## RUNDC1, 60S ribosomal protein L27, Equus caballus [F7D8K7]

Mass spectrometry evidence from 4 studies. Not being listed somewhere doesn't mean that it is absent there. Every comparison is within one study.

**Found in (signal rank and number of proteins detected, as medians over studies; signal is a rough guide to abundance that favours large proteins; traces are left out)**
endometrium: no. 320 of 2000 (1 study)
myofibroblasts: no. 1100 of 3200 (1 study)
left atrium: no. 1600 of 2800 (2 studies, 1300 to 1900)